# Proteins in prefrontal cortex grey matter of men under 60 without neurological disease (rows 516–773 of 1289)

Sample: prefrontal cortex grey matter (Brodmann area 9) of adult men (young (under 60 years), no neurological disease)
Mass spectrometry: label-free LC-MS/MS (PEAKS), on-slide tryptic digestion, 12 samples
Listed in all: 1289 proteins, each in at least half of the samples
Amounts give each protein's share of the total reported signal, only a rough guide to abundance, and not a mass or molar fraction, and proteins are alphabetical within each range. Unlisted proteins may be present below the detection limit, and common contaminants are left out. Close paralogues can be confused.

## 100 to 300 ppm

| gene | accession | protein |
| --- | --- | --- |
| ACTR2 | P61160 | Actin-related protein 2 |
| ACTR3 | P61158 | Actin-related protein 3 |
| ACYP2 | P14621 | Acylphosphatase-2 |
| AHSA1 | O95433 | Activator of 90 kDa heat shock protein ATPase homolog 1 |
| AK3 | Q9UIJ7 | GTP:AMP phosphotransferase AK3, mitochondrial |
| AK4 | P27144 | Adenylate kinase 4, mitochondrial |
| AK5 | Q9Y6K8 | Adenylate kinase isoenzyme 5 |
| ANXA7 | P20073 | Annexin A7 |
| AP1B1 | Q10567 | AP-1 complex subunit beta-1 |
| AP2S1 | P53680 | AP-2 complex subunit sigma |
| APOE | P02649 | Apolipoprotein E |
| ARHGAP1 | Q07960 | Rho GTPase-activating protein 1 |
| ARHGDIA | P52565 | Rho GDP-dissociation inhibitor 1 |
| ARL8B | Q9NVJ2 | ADP-ribosylation factor-like protein 8B |
| ARPC3 | O15145 | Actin-related protein 2/3 complex subunit 3 |
| ATP6V1F | Q16864 | V-type proton ATPase subunit F |
| BLVRB | P30043 | Flavin reductase (NADPH) |
| CAPZA2 | P47755 | F-actin-capping protein subunit alpha-2 |
| CAPZB | P47756 | F-actin-capping protein subunit beta |
| CDH13 | P55290 | Cadherin-13 |
| CLDN11 | O75508 | Claudin-11 |
| COL1A1 | P02452 | Collagen alpha-1(I) chain |
| COTL1 | Q14019 | Coactosin-like protein |
| COX7A2L | O14548 | Cytochrome c oxidase subunit 7A2-like, mitochondrial |
| CRIP2 | P52943 | Cysteine-rich protein 2 |
| CSE1L | P55060 | Exportin-2 |
| CTBP1 | Q13363 | C-terminal-binding protein 1 |
| CTNNB1 | P35222 | Catenin beta-1 |
| DLG2 | Q15700 | Disks large homolog 2 |
| DMTN | Q08495 | Dematin |
| DYNC1I1 | O14576 | Cytoplasmic dynein 1 intermediate chain 1 |
| EEF1B2 | P24534 | Elongation factor 1-beta |
| EHD3 | Q9NZN3 | EH domain-containing protein 3 |
| EPB41L2 | O43491 | Band 4.1-like protein 2 |
| ERP29 | P30040 | Endoplasmic reticulum resident protein 29 |
| ESD | P10768 | S-formylglutathione hydrolase |
| ETFA | P13804 | Electron transfer flavoprotein subunit alpha, mitochondrial |
| FABP7 | O15540 | Fatty acid-binding protein, brain |
| FHL1 | Q13642 | Four and a half LIM domains protein 1 |
| FKBP4 | Q02790 | Peptidyl-prolyl cis-trans isomerase FKBP4 |
| FLOT1 | O75955 | Flotillin-1 |
| GARS1 | P41250 | Glycine--tRNA ligase |
| GET3 | O43681 | ATPase GET3 |
| GJA1 | P17302 | Gap junction alpha-1 protein |
| GLOD4 | Q9HC38 | Glyoxalase domain-containing protein 4 |
| GNAI1 | P63096 | Guanine nucleotide-binding protein G(i) subunit alpha-1 |
| GNAI2 | P04899 | Guanine nucleotide-binding protein G(i) subunit alpha-2 |
| GNAZ | P19086 | Guanine nucleotide-binding protein G(z) subunit alpha |
| GNG7 | O60262 | Guanine nucleotide-binding protein G(I)/G(S)/G(O) subunit gamma-7 |
| GPD1L | Q8N335 | Glycerol-3-phosphate dehydrogenase 1-like protein |
| GRHPR | Q9UBQ7 | Glyoxylate reductase/hydroxypyruvate reductase |
| GRIA2 | P42262 | Glutamate receptor 2 |
| GSTM2 | P28161 | Glutathione S-transferase Mu 2 |
| HNRNPD | Q14103 | Heterogeneous nuclear ribonucleoprotein D0 |
| ICAM5 | Q9UMF0 | Intercellular adhesion molecule 5 |
| KPNB1 | Q14974 | Importin subunit beta-1 |
| LASP1 | Q14847 | LIM and SH3 domain protein 1 |
| LMNB2 | Q03252 | Lamin-B2 |
| MAPK3 | P27361 | Mitogen-activated protein kinase 3 |
| MYH9 | P35579 | Myosin-9 |
| MYL6 | P60660 | Myosin light polypeptide 6 |
| MYO1D | O94832 | Unconventional myosin-Id |
| NAPA | P54920 | Alpha-soluble NSF attachment protein |
| NAXE | Q8NCW5 | NAD(P)H-hydrate epimerase |
| NCL | P19338 | Nucleolin |
| NDRG4 | Q9ULP0 | Protein NDRG4 |
| NDUFA13 | Q9P0J0 | NADH dehydrogenase [ubiquinone] 1 alpha subcomplex subunit 13 |
| NDUFB9 | Q9Y6M9 | NADH dehydrogenase [ubiquinone] 1 beta subcomplex subunit 9 |
| NDUFS5 | O43920 | NADH dehydrogenase [ubiquinone] iron-sulfur protein 5 |
| OGDHL | Q9ULD0 | 2-oxoglutarate dehydrogenase-like, mitochondrial |
| OPALIN | Q96PE5 | Opalin |
| PADI2 | Q9Y2J8 | Protein-arginine deiminase type-2 |
| PAFAH1B2 | P68402 | Platelet-activating factor acetylhydrolase IB subunit alpha2 |
| PCBP1 | Q15365 | Poly(rC)-binding protein 1 |
| PCSK1N | Q9UHG2 | ProSAAS |
| PDCD6IP | Q8WUM4 | Programmed cell death 6-interacting protein |
| PIN1 | Q13526 | Peptidyl-prolyl cis-trans isomerase NIMA-interacting 1 |
| PIP4K2B | P78356 | Phosphatidylinositol 5-phosphate 4-kinase type-2 beta |
| PPA1 | Q15181 | Inorganic pyrophosphatase |
| PRXL2A | Q9BRX8 | Peroxiredoxin-like 2A |
| PSMA1 | P25786 | Proteasome subunit alpha type-1 |
| PTGES3 | Q15185 | Prostaglandin E synthase 3 |
| RAB5B | P61020 | Ras-related protein Rab-5B |
| RNH1 | P13489 | Ribonuclease inhibitor |
| RPH3A | Q9Y2J0 | Rabphilin-3A |
| RPL7 | P18124 | Large ribosomal subunit protein uL30 |
| RPS18 | P62269 | Small ribosomal subunit protein uS13 |
| RPS2 | P15880 | Small ribosomal subunit protein uS5 |
| RPS8 | P62241 | Small ribosomal subunit protein eS8 |
| SEPTIN6 | Q14141 | Septin-6 |
| SGIP1 | Q9BQI5 | SH3-containing GRB2-like protein 3-interacting protein 1 |
| SH3GL3 | Q99963 | Endophilin-A3 |
| SLC4A4 | Q9Y6R1 | Electrogenic sodium bicarbonate cotransporter 1 |
| SLC6A17 | Q9H1V8 | Sodium-dependent neutral amino acid transporter SLC6A17 |
| SLC8A2 | Q9UPR5 | Sodium/calcium exchanger 2 |
| STMN1 | P16949 | Stathmin |
| SYNGAP1 | Q96PV0 | Ras/Rap GTPase-activating protein SynGAP |
| TBCB | Q99426 | Tubulin-folding cofactor B |
| TPM4 | P67936 | Tropomyosin alpha-4 chain |
| TRIM2 | Q9C040 | Tripartite motif-containing protein 2 |
| TTC7B | Q86TV6 | Tetratricopeptide repeat protein 7B |
| TTYH1 | Q9H313 | Protein tweety homolog 1 |
| UBE2M | P61081 | NEDD8-conjugating enzyme Ubc12 |
| UBE2N | P61088 | Ubiquitin-conjugating enzyme E2 N |
| USP14 | P54578 | Ubiquitin carboxyl-terminal hydrolase 14 |
| VAPA | Q9P0L0 | Vesicle-associated membrane protein-associated protein A |

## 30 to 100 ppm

| symbol | protein id | name |
| --- | --- | --- |
| AAK1 | Q2M2I8 | AP2-associated protein kinase 1 |
| ABHD10 | Q9NUJ1 | Palmitoyl-protein thioesterase ABHD10, mitochondrial |
| ACAA2 | P42765 | 3-ketoacyl-CoA thiolase, mitochondrial |
| ACADVL | P49748 | Very long-chain specific acyl-CoA dehydrogenase, mitochondrial |
| ACP1 | P24666 | Low molecular weight phosphotyrosine protein phosphatase |
| ACTR1A | P61163 | Alpha-centractin |
| AGK | Q53H12 | Acylglycerol kinase, mitochondrial |
| AIFM1 | O95831 | Apoptosis-inducing factor 1, mitochondrial |
| AKR1A1 | P14550 | Aldo-keto reductase family 1 member A1 |
| ALDH1A1 | P00352 | Aldehyde dehydrogenase 1A1 |
| ALDH1L1 | O75891 | Cytosolic 10-formyltetrahydrofolate dehydrogenase |
| ANK3 | Q12955 | Ankyrin-3 |
| AP3B2 | Q13367 | AP-3 complex subunit beta-2 |
| AP3D1 | O14617 | AP-3 complex subunit delta-1 |
| APOA1 | P02647 | Apolipoprotein A-I |
| ARF4 | P18085 | ADP-ribosylation factor 4 |
| ARPC5L | Q9BPX5 | Actin-related protein 2/3 complex subunit 5-like protein |
| ATIC | P31939 | Bifunctional purine biosynthesis protein ATIC |
| ATP6AP1 | Q15904 | V-type proton ATPase subunit S1 |
| BCAS1 | O75363 | Breast carcinoma-amplified sequence 1 |
| BDH1 | Q02338 | D-beta-hydroxybutyrate dehydrogenase, mitochondrial |
| CACYBP | Q9HB71 | Calcyclin-binding protein |
| CADM1 | Q9BY67 | Cell adhesion molecule 1 |
| CADM4 | Q8NFZ8 | Cell adhesion molecule 4 |
| CAPN1 | P07384 | Calpain-1 catalytic subunit |
| CD99L2 | Q8TCZ2 | CD99 antigen-like protein 2 |
| CDC42 | P60953 | Cell division control protein 42 homolog |
| CFL2 | Q9Y281 | Cofilin-2 |
| CHL1 | O00533 | Neural cell adhesion molecule L1-like protein |
| COL1A2 | P08123 | Collagen alpha-2(I) chain |
| COL4A2 | P08572 | Collagen alpha-2(IV) chain |
| CRAT | P43155 | Carnitine O-acetyltransferase |
| CRYL1 | Q9Y2S2 | Lambda-crystallin homolog |
| CRYZ | Q08257 | Quinone oxidoreductase |
| CSTB | P04080 | Cystatin-B |
| CYB5B | O43169 | Cytochrome b5 type B |
| DARS1 | P14868 | Aspartate--tRNA ligase, cytoplasmic |
| DBNL | Q9UJU6 | Drebrin-like protein |
| DDB1 | Q16531 | DNA damage-binding protein 1 |
| DMXL2 | Q8TDJ6 | DmX-like protein 2 |
| DNAJA2 | O60884 | DnaJ homolog subfamily A member 2 |
| DUSP3 | P51452 | Dual specificity protein phosphatase 3 |
| DYNC1LI2 | O43237 | Cytoplasmic dynein 1 light intermediate chain 2 |
| ECH1 | Q13011 | Delta(3,5)-Delta(2,4)-dienoyl-CoA isomerase, mitochondrial |
| EIF4H | Q15056 | Eukaryotic translation initiation factor 4H |
| ENDOD1 | O94919 | Endonuclease domain-containing 1 protein |
| ENPP6 | Q6UWR7 | Glycerophosphocholine cholinephosphodiesterase ENPP6 |
| EPHX1 | P07099 | Epoxide hydrolase 1 |
| EZR | P15311 | Ezrin |
| FABP5 | Q01469 | Fatty acid-binding protein 5 |
| FAM162A | Q96A26 | Protein FAM162A |
| FARSA | Q9Y285 | Phenylalanine--tRNA ligase alpha subunit |
| FIS1 | Q9Y3D6 | Mitochondrial fission 1 protein |
| GGCT | O75223 | Gamma-glutamylcyclotransferase |
| GLO1 | Q04760 | Lactoylglutathione lyase |
| GMFB | P60983 | Glia maturation factor beta |
| GNA11 | P29992 | Guanine nucleotide-binding protein subunit alpha-11 |
| GPX1 | P07203 | Glutathione peroxidase 1 |
| GPX4 | P36969 | Phospholipid hydroperoxide glutathione peroxidase GPX4 |
| H1-0 | P07305 | Histone H1.0 |
| HAGH | Q16775 | Hydroxyacylglutathione hydrolase, mitochondrial |
| HDHD2 | Q9H0R4 | Haloacid dehalogenase-like hydrolase domain-containing protein 2 |
| HEPACAM | Q14CZ8 | Hepatic and glial cell adhesion molecule |
| HNRNPC | P07910 | Heterogeneous nuclear ribonucleoproteins C1/C2 |
| HNRNPM | P52272 | Heterogeneous nuclear ribonucleoprotein M |
| HP1BP3 | Q5SSJ5 | Heterochromatin protein 1-binding protein 3 |
| HSD17B10 | Q99714 | 3-hydroxyacyl-CoA dehydrogenase type-2 |
| HSD17B12 | Q53GQ0 | Very-long-chain 3-oxoacyl-CoA reductase |
| HSPA4L | O95757 | Heat shock 70 kDa protein 4L |
| IGHG1 | P01857 | Immunoglobulin heavy constant gamma 1 |
| IGKC | P01834 | Immunoglobulin kappa constant |
| IGSF21 | Q96ID5 | Immunoglobulin superfamily member 21 |
| KCNAB2 | Q13303 | Voltage-gated potassium channel subunit beta-2 |
| KIF1A | Q12756 | Kinesin-like protein KIF1A |
| KIF2A | O00139 | Kinesin-like protein KIF2A |
| KIF5C | O60282 | Kinesin heavy chain isoform 5C |
| LANCL2 | Q9NS86 | LanC-like protein 2 |
| LGI1 | O95970 | Leucine-rich glioma-inactivated protein 1 |
| MAP2K4 | P45985 | Dual specificity mitogen-activated protein kinase kinase 4 |
| MATR3 | P43243 | Matrin-3 |
| ME1 | P48163 | NADP-dependent malic enzyme |
| MYADM | Q96S97 | Myeloid-associated differentiation marker |
| MYL12A | P19105 | Myosin regulatory light chain 12A |
| NAP1L4 | Q99733 | Nucleosome assembly protein 1-like 4 |
| NCEH1 | Q6PIU2 | Neutral cholesterol ester hydrolase 1 |
| NDUFA11 | Q86Y39 | NADH dehydrogenase [ubiquinone] 1 alpha subcomplex subunit 11 |
| NDUFA7 | O95182 | NADH dehydrogenase [ubiquinone] 1 alpha subcomplex subunit 7 |
| NDUFB5 | O43674 | NADH dehydrogenase [ubiquinone] 1 beta subcomplex subunit 5, mitochondrial |
| NDUFS6 | O75380 | NADH dehydrogenase [ubiquinone] iron-sulfur protein 6, mitochondrial |
| NECAP1 | Q8NC96 | Adaptin ear-binding coat-associated protein 1 |
| NHERF1 | O14745 | Na(+)/H(+) exchange regulatory cofactor NHE-RF1 |
| NTM | Q9P121 | Neurotrimin |
| NUDT3 | O95989 | Diphosphoinositol polyphosphate phosphohydrolase 1 |
| NUTF2 | P61970 | Nuclear transport factor 2 |
| PALM | O75781 | Paralemmin-1 |
| PC | P11498 | Pyruvate carboxylase, mitochondrial |
| PCBP2 | Q15366 | Poly(rC)-binding protein 2 |
| PCYOX1 | Q9UHG3 | Prenylcysteine oxidase 1 |
| PDIA6 | Q15084 | Protein disulfide-isomerase A6 |
| PDXK | O00764 | Pyridoxal kinase |
| PGLS | O95336 | 6-phosphogluconolactonase |
| PITPNA | Q00169 | Phosphatidylinositol transfer protein alpha isoform |
| PLPP3 | O14495 | Phospholipid phosphatase 3 |
| PPIB | P23284 | Peptidyl-prolyl cis-trans isomerase B |
| PRKCE | Q02156 | Protein kinase C epsilon type |
| PRKCG | P05129 | Protein kinase C gamma type |
| PRKCSH | P14314 | Glucosidase 2 subunit beta |
| PSMA3 | P25788 | Proteasome subunit alpha type-3 |
| PSMA4 | P25789 | Proteasome subunit alpha type-4 |
| PSMA5 | P28066 | Proteasome subunit alpha type-5 |
| PSMA6 | P60900 | Proteasome subunit alpha type-6 |
| PSMA7 | O14818 | Proteasome subunit alpha type-7 |
| PSMD2 | Q13200 | 26S proteasome non-ATPase regulatory subunit 2 |
| RAB11B | Q15907 | Ras-related protein Rab-11B |
| RAB1A | P62820 | Ras-related protein Rab-1A |
| RAB6B | Q9NRW1 | Ras-related protein Rab-6B |
| RPL15 | P61313 | Large ribosomal subunit protein eL15 |
| RPL18 | Q07020 | Large ribosomal subunit protein eL18 |
| RPL3 | P39023 | Large ribosomal subunit protein uL3 |
| RPL4 | P36578 | Large ribosomal subunit protein uL4 |
| RPLP2 | P05387 | Large ribosomal subunit protein P2 |
| RPS13 | P62277 | Small ribosomal subunit protein uS15 |
| RPS15A | P62244 | Small ribosomal subunit protein uS8 |
| RPS3A | P61247 | Small ribosomal subunit protein eS1 |
| RPS6 | P62753 | Small ribosomal subunit protein eS6 |
| RPS7 | P62081 | Small ribosomal subunit protein eS7 |
| RPS9 | P46781 | Small ribosomal subunit protein uS4 |
| RPSA | P08865 | Small ribosomal subunit protein uS2 |
| SCAI | Q8N9R8 | Protein SCAI |
| SEPTIN4 | O43236 | Septin-4 |
| SFPQ | P23246 | Splicing factor, proline- and glutamine-rich |
| SFXN3 | Q9BWM7 | Sideroflexin-3 |
| SLC2A1 | P11166 | Solute carrier family 2, facilitated glucose transporter member 1 |
| SLC6A1 | P30531 | Sodium- and chloride-dependent GABA transporter 1 |
| SNX3 | O60493 | Sorting nexin-3 |
| SRSF3 | P84103 | Serine/arginine-rich splicing factor 3 |
| STRAP | Q9Y3F4 | Serine-threonine kinase receptor-associated protein |
| TBC1D24 | Q9ULP9 | TBC1 domain family member 24 |
| TFG | Q92734 | Protein TFG |
| TLN2 | Q9Y4G6 | Talin-2 |
| TMEM65 | Q6PI78 | Transmembrane protein 65 |
| TPD52 | P55327 | Tumor protein D52 |
| TPP1 | O14773 | Tripeptidyl-peptidase 1 |
| TPPP3 | Q9BW30 | Tubulin polymerization-promoting protein family member 3 |
| TRAP1 | Q12931 | Heat shock protein 75 kDa, mitochondrial |
| TXNL1 | O43396 | Thioredoxin-like protein 1 |
| UBE2L3 | P68036 | Ubiquitin-conjugating enzyme E2 L3 |
| UQCR10 | Q9UDW1 | Cytochrome b-c1 complex subunit 9 |
| VAMP1 | P23763 | Vesicle-associated membrane protein 1 |
| VAPB | O95292 | Vesicle-associated membrane protein-associated protein B/C |
| WASF1 | Q92558 | Actin-binding protein WASF1 |
| WDR7 | Q9Y4E6 | WD repeat-containing protein 7 |